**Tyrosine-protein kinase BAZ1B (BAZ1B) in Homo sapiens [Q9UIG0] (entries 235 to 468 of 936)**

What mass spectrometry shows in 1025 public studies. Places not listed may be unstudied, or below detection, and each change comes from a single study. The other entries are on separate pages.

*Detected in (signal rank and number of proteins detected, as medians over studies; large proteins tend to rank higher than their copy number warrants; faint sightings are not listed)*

• BxPC-3 cells [#940 of 3400 (2 studies)]
• thymus [#900 of 3100 (1 study)]
• Capan-2 cells [#1100 of 4900 (1 study)]
• valve interstitial cells [#1400 of 7600 (1 study)]
• HEK293 cells [#1300 of 6400 (41 studies, middle half 830 to 1800)]
• iPSC-derived myoblasts [#1200 of 5700 (1 study)]
• SiHa cells (Homo sapiens with Human papillomavirus type 16) [#1000 of 3900 (1 study)]
• AMO-1 cells [#1000 of 3900 (2 studies, 480 to 1600)]
• 143B cells [#1100 of 4500 (1 study)]
• foreskin fibroblasts [#1200 of 5100 (2 studies, 480 to 1900)]
• iPSC-derived podocytes [#970 of 3400 (1 study)]
• MIA PaCa-2 cells [#1300 of 6100 (9 studies, middle half 910 to 1500)]
• THP-1 cells (Homo sapiens with Semliki Forest virus) [#1200 of 4900 (1 study)]
• AML cells [#1300 of 5700 (3 studies, 540 to 2100)]
• K562 cells [#1300 of 6200 (20 studies, middle half 1200 to 1800)]
• cerebral organoids [#1200 of 5100 (8 studies, middle half 1000 to 1400)]
• iPSC-derived retinal pigment epithelium [#1500 of 7600 (1 study)]
• HT-29 cells [#1500 of 7500 (5 studies, 160 to 2600)]
• A375 cells [#1300 of 6000 (12 studies, middle half 1100 to 1800)]
• prostate cancer organoids [#1400 of 7100 (1 study)]
• HEK293T cells [#1300 of 5500 (37 studies, middle half 890 to 1500)]
• Huh7 cells (Homo sapiens with SARS coronavirus) [#1400 of 6500 (1 study)]
• HEK293T cells (Homo sapiens with Severe acute respiratory syndrome coronavirus 2) [#1200 of 5200 (1 study)]
• SUP-T1 cells [#890 of 2700 (2 studies, 580 to 1200)]
• U-87 MG cells [#1200 of 5200 (4 studies, 1200 to 2000)]
• HMy2.C1R cells [#1500 of 7700 (1 study)]
• memory T cells [#1300 of 5500 (1 study)]
• HFFF2 cells (Homo sapiens with Human betaherpesvirus 5) [#1400 of 6800 (1 study)]
• MV4-11 cells [#1400 of 6700 (5 studies, 700 to 4800)]
• LOUCY cells [#1100 of 3600 (1 study)]
• CD4+ T cells [#1300 of 5200 (4 studies, 370 to 1800)]
• spleen [#1000 of 3200 (1 study)]
• HPAF-II cells [#1200 of 4900 (1 study)]
• HPAC cells [#1400 of 6100 (1 study)]
• bone marrow plasma cells [#1200 of 4900 (2 studies, 750 to 1700)]
• iPSC-derived neurons [#1500 of 6800 (6 studies, 730 to 2600)]
• H460 cells [#1200 of 4800 (2 studies)]
• lentoid bodies [#1700 of 8700 (1 study)]
• A-498 cells [#1300 of 5300 (2 studies, 1100 to 1500)]
• low-grade serous ovarian carcinoma cell lines [#1300 of 5500 (1 study)]
• monocyte-derived macrophages [#1400 of 5700 (3 studies, 1200 to 3800)]
• iPSC-derived astrocytes (Homo sapiens with JC polyomavirus) [#1600 of 7600 (1 study)]
• low-grade serous ovarian cancer cells [#1000 of 3400 (1 study)]
• T24 cells [#1400 of 5700 (3 studies, 380 to 1700)]
• SUM159PT cells [#1300 of 5600 (6 studies, 320 to 2700)]
• KARPAS-45 cells [#1000 of 3400 (1 study)]
• Calu-3 cells (Homo sapiens with Severe acute respiratory syndrome coronavirus 2) [#1600 of 7400 (3 studies, 1300 to 3200)]
• CD34+ bone marrow cells [#1200 of 4100 (1 study)]
• induced regulatory T cells [#1100 of 3500 (1 study)]
• ARPE-19 cells [#1500 of 6600 (2 studies, 580 to 2400)]
• CuFi-5 cells [#1100 of 3700 (1 study)]
• SK-N-SH cells (Homo sapiens with Japanese encephalitis virus) [#1000 of 3200 (1 study)]
• iPSC-derived midbrain progenitor cells [#1500 of 6700 (1 study)]
• Ramos cells [#1200 of 4300 (4 studies, 930 to 2000)]
• WM-266-4 cells [#910 of 2500 (1 study)]
• conventional CD4+ T cells [#1000 of 3000 (1 study)]
• A549 cells (Homo sapiens with Severe acute respiratory syndrome coronavirus 2) [#1200 of 4100 (4 studies, 790 to 1900)]
• fibroblastic foci [#970 of 2700 (1 study)]
• KM12C cells [#1500 of 6800 (1 study)]
• Huh7 cells [#1600 of 7000 (12 studies, middle half 1100 to 1700)]
• SK-N-SH cells [#1100 of 3300 (1 study)]
• MRC-5 cells (Homo sapiens with Simian adenovirus Y25 with Severe acute respiratory syndrome coronavirus 2) [#1500 of 5900 (1 study)]
• hTERT RPE-1 cells [#1600 of 7100 (3 studies, 490 to 3800)]
• NT2-D1 cells [#1300 of 4800 (1 study)]
• Caco-2 cells [#1400 of 5700 (4 studies, 170 to 1900)]
• Ishikawa cells [#1400 of 5400 (2 studies, 350 to 2400)]
• MRC-5 cells [#1300 of 4700 (2 studies, 1100 to 1500)]
• DAOY cells [#1500 of 5900 (2 studies, 260 to 2700)]
• THP-1 cells [#1300 of 4800 (17 studies, middle half 800 to 1700)]
• SK-MEL-28 cells [#1600 of 7000 (2 studies, 1500 to 1700)]
• iPSC-derived cortical neurons [#1400 of 5500 (2 studies, 1200 to 1700)]
• MCF10A cells [#1500 of 6300 (7 studies, 460 to 3200)]
• activated CD4+ T cells [#1100 of 3400 (1 study)]
• BT40 cells [#1300 of 4600 (1 study)]
• skin tumor [#1600 of 6500 (1 study)]
• metastatic pancreatic ductal adenocarcinoma tumor [#1600 of 7000 (1 study)]
• intermediate monocytes [#1300 of 4100 (1 study)]
• colon organoids [#1700 of 7500 (1 study)]
• MCF7 cells [#1400 of 5400 (23 studies, middle half 710 to 1700)]
• MOLM-13 cells [#1400 of 4800 (4 studies, 920 to 2400)]
• glioblastoma stem cells [#1100 of 2900 (2 studies, 550 to 1600)]
• hESC-derived organoids [#1700 of 7200 (1 study)]
• pancreatic cancer cells [#1600 of 6300 (3 studies, 240 to 3800)]
• MDA-MB-231 cells [#1400 of 4800 (28 studies, middle half 900 to 1900)]
• iPSC-derived cardiomyocytes [#1600 of 6100 (6 studies, 1100 to 3200)]
• OE33 cells [#1400 of 4600 (2 studies, 1000 to 1700)]
• astrocytes (Homo sapiens with Human immunodeficiency virus 1 with Severe acute respiratory syndrome coronavirus 2) [#1500 of 5600 (1 study)]
• VCaP cells [#1600 of 6300 (2 studies, 1300 to 1900)]
• patient-derived tumoroids [#1600 of 6600 (1 study)]
• pancreatic neuroendocrine neoplasm [#1700 of 7000 (1 study)]
• breast cell lines [#980 of 2300 (1 study)]
• Burkitt lymphoma tumor [#1400 of 4900 (1 study)]
• CD3+ T cells [#1100 of 3100 (1 study)]
• HFFF2 cells [#1700 of 6700 (1 study)]
• intrahepatic cholangiocarcinoma cell lines [#1100 of 2700 (1 study)]
• Purkinje cells [#1200 of 3400 (1 study)]
• BT-474 cells [#1600 of 5800 (4 studies, 190 to 3400)]
• urothelial tumoroids [#1300 of 3800 (1 study)]
• DLD-1 cells [#1400 of 4600 (7 studies, 1000 to 1900)]
• telencephalic organoids [#1600 of 5900 (1 study)]
• cortical organoids [#1500 of 4900 (4 studies, 1100 to 1800)]
• DU145 cells [#1700 of 6200 (2 studies, 750 to 2600)]
• luminal progenitor cells [#1600 of 5800 (1 study)]
• HEK293 Flp-In cells [#1900 of 8400 (1 study)]
• T cells [#1400 of 4600 (4 studies, 950 to 2400)]
• SK-N-SH cells (Homo sapiens with West Nile virus) [#1200 of 3200 (1 study)]
• peripheral blood leukocytes [#1400 of 4100 (1 study)]
• MM.1S cells [#1600 of 5600 (8 studies, middle half 940 to 2600)]
• MFM223 and MDA-MB-231 cells [#1800 of 6900 (1 study)]
• SUIT-2.028 cells [#890 of 1700 (1 study)]
• ES-2 cells [#1500 of 4800 (1 study)]
• high-grade glioma [#1300 of 3500 (2 studies, 870 to 1700)]
• NCI-H1975 cells [#1600 of 5500 (2 studies, 1200 to 2000)]
• CHLA-266 cells [#1100 of 2700 (1 study)]
• SK-MEL-147 cells [#1900 of 8000 (1 study)]
• HUVEC-CS cells [#1700 of 5900 (1 study)]
• AML blasts [#1700 of 5800 (2 studies, 1300 to 2000)]
• oral squamous cell carcinoma tissue [#910 of 1700 (1 study)]
• WPMY-1 cells [#1200 of 3100 (1 study)]
• WaGa cells (Homo sapiens with Merkel cell polyomavirus) [#1400 of 4200 (1 study)]
• MDA-MB-435 cells [#1000 of 2000 (1 study)]
• C1R cells [#1000 of 2200 (1 study)]
• CD4+ CAR-T cells [#1600 of 5100 (1 study)]
• THP-1 macrophages [#1700 of 5500 (7 studies, 210 to 3000)]
• A431 cells [#2000 of 8000 (2 studies, 1800 to 2200)]
• EBC-1 cells [#1900 of 7100 (1 study)]
• UM-UC-3 cells [#1400 of 4100 (2 studies, 1000 to 1800)]
• ovarian tumor [#1900 of 7300 (3 studies, 1600 to 4300)]
• kidney organoids [#1400 of 3800 (2 studies, 710 to 2100)]
• Huh7 xenograft tumor (Homo sapiens with Mus musculus) [#1500 of 4400 (1 study)]
• colon [#1500 of 4400 (3 studies, 1000 to 2100)]
• peripheral blood mononuclear cells [#1800 of 6100 (4 studies, 620 to 3300)]
• Huh1 cells [#1800 of 5900 (2 studies, 850 to 2700)]
• OECM-1 cells [#1900 of 6700 (1 study)]
• iPSC-derived microglia [#1900 of 6700 (2 studies, 990 to 2800)]
• dermal microvascular endothelial cells [#1900 of 6700 (2 studies, 660 to 3100)]
• HPNE cells [#1600 of 4900 (1 study)]
• A375R cells [#1700 of 5600 (1 study)]
• iPSC-derived astrocytes [#1900 of 6800 (4 studies, 1700 to 3100)]
• NBL-S cells [#1500 of 3900 (1 study)]
• SK-N-BE(2)-C cells [#1600 of 4700 (1 study)]
• PANC-1 cells [#2000 of 7200 (4 studies, 970 to 2100)]
• Panc 10.05 cells [#1700 of 5500 (1 study)]
• RCC4 cells [#1900 of 6300 (1 study)]
• prostate [#1600 of 4700 (2 studies)]
• ChiPS4 cells [#1500 of 3900 (1 study)]
• H1688 cells [#1100 of 2200 (1 study)]
• astrocytes (Homo sapiens with Severe acute respiratory syndrome coronavirus 2) [#1800 of 5600 (1 study)]
• brainstem organoids [#1300 of 3000 (1 study)]
• T47D cells [#1700 of 5200 (6 studies, 460 to 2300)]
• HFF-1 cells (Homo sapiens with Human betaherpesvirus 5) [#1700 of 5100 (1 study)]
• monocytes [#1500 of 3900 (1 study)]
• pelvis bone marrow [#1800 of 5500 (1 study)]
• SaOS-2 cells [#1800 of 5400 (2 studies, 1700 to 1900)]
• RMG-1 cells [#1200 of 2500 (1 study)]
• frontal lobe [#1300 of 3000 (1 study)]
• tonsil [#1800 of 5000 (1 study)]
• NLF cells [#1500 of 3600 (1 study)]
• pericytes [#2000 of 6500 (1 study)]
• breast tumor [#1700 of 4600 (5 studies, 1400 to 4100)]
• CaOV3 cells [#1800 of 5000 (1 study)]
• A2780 cells [#2200 of 7300 (3 studies, 1200 to 5000)]
• differentiated SH-SY5Y cells [#920 of 1300 (1 study)]
• NCI-H2030 cells [#1900 of 5600 (2 studies, 1500 to 2300)]
• lymphoblastoid cells [#1500 of 3600 (2 studies, 1400 to 1700)]
• IMR-32 cells [#1400 of 3200 (1 study)]
• PC-3 and PC-3M cells [#1300 of 2600 (1 study)]
• BLM cells [#2300 of 7700 (1 study)]
• SKOV3-IP1 cells [#2000 of 6300 (1 study)]
• cancer-associated fibroblasts [#2100 of 6700 (2 studies, 1300 to 2900)]
• triple-negative breast cancer cells [#1200 of 2300 (1 study)]
• RPTEC/TERT1 cells [#1600 of 4000 (1 study)]
• BeWo b30 cells [#1600 of 4000 (1 study)]
• skin-derived mast cells [#1700 of 4100 (1 study)]
• astrocytes [#1600 of 4000 (2 studies, 1300 to 2000)]
• Ewing sarcoma cells [#2200 of 7300 (1 study)]
• SK-MEL-2 cells [#2100 of 6600 (1 study)]
• pelvis [#1900 of 5400 (1 study)]
• Calu-3 cells [#2300 of 7400 (2 studies, 1400 to 3200)]
• OKF6/TERT1 cells [#1700 of 4100 (1 study)]
• iPSC-derived cardiomyocyte differentiation culture [#1700 of 4400 (1 study)]
• vertebra bone marrow [#2000 of 5400 (1 study)]
• pancreatic stellate cells [#1700 of 4200 (1 study)]
• KURAMOCHI cells [#1900 of 5100 (1 study)]
• ovarian carcinoma [#1800 of 4400 (1 study)]
• pericytes (Homo sapiens with Severe acute respiratory syndrome coronavirus 2) [#2200 of 6500 (1 study)]
• craniopharyngioma [#1600 of 3600 (1 study)]
• NIH:OVCAR-3 cells [#1900 of 4900 (1 study)]
• nasal epithelium ALI culture [#1800 of 4300 (1 study)]
• bone marrow leukemic blasts [#1200 of 2200 (1 study)]
• low-density neutrophils [#1500 of 3200 (1 study)]
• SW1990 cells [#2300 of 7000 (1 study)]
• SK-BR-3 cells [#2000 of 5600 (3 studies, 220 to 2600)]
• MKN cells [#1300 of 2200 (1 study)]
• synovial membrane [#2300 of 7000 (1 study)]
• MCF7-TR cells [#1500 of 3100 (1 study)]
• thyroid [#1200 of 1900 (1 study)]
• SK-MEL-239 cells [#1900 of 4700 (1 study)]
• iPSC-derived dopaminergic neurons [#2500 of 8800 (1 study)]
• pericytes (Homo sapiens with Human immunodeficiency virus 1 with Severe acute respiratory syndrome coronavirus 2) [#2200 of 6500 (1 study)]
• mammary xenograft tumor (Homo sapiens with Mus musculus) [#2500 of 8100 (1 study)]
• HepG2 cells [#2200 of 6400 (18 studies, middle half 1800 to 2400)]
• dermal fibroblasts [#2100 of 6200 (4 studies, 2000 to 3800)]
• endothelial colony forming cells [#2500 of 8300 (1 study)]
• OVCAR-8 cells [#2200 of 6300 (2 studies, 870 to 3500)]
• liver sinusoidal endothelial cells [#2300 of 6800 (1 study)]
• brain endothelial cells [#2500 of 8500 (1 study)]
• DKFZ-BT40 cells [#2100 of 5600 (1 study)]
• imBMEP-A cells [#1600 of 3500 (1 study)]
• cerebral cortex [#2100 of 5600 (1 study)]
• breast [#2200 of 6600 (2 studies, 940 to 3600)]
• umbilical vein endothelial cells [#2100 of 5600 (4 studies, 1700 to 3100)]
• colorectal adenoma [#2000 of 5200 (2 studies, 1900 to 2100)]
• SCaBER cells [#2000 of 5400 (1 study)]
• lymphoma cell lines [#2700 of 9100 (1 study)]
• prefrontal cortex [#2600 of 8500 (1 study)]
• LGG275 astrocytoma cells [#2000 of 5300 (1 study)]
• PC-3 cells [#2300 of 6600 (8 studies, middle half 1900 to 3600)]
• 2102Ep cells [#1600 of 3200 (1 study)]
• UPMD2 cells [#1600 of 3200 (1 study)]
• Flp-In 293 cells [#2500 of 7700 (1 study)]
• mobilized peripheral blood CD34+ cells [#2600 of 8300 (1 study)]
• colon cancer cells [#2300 of 6100 (1 study)]
• aortic endothelial cells [#2700 of 8600 (1 study)]
• urothelial tumor cells [#1800 of 3700 (1 study)]
• LN-18 cells [#1400 of 2300 (1 study)]
• bladder cancer cell lines [#2000 of 4900 (1 study)]
• neural stem cells [#2700 of 8400 (2 studies, 890 to 4400)]
• midbrain organoids [#2300 of 6300 (1 study)]
• IMR-90 cells [#2500 of 7500 (1 study)]
• pancreatic cancer cell lines [#1700 of 3500 (1 study)]
• DKFZ-BT66 cells [#2200 of 5700 (1 study)]
• HCT-15 cells [#2200 of 5400 (1 study)]
• skull bone marrow [#1900 of 4300 (1 study)]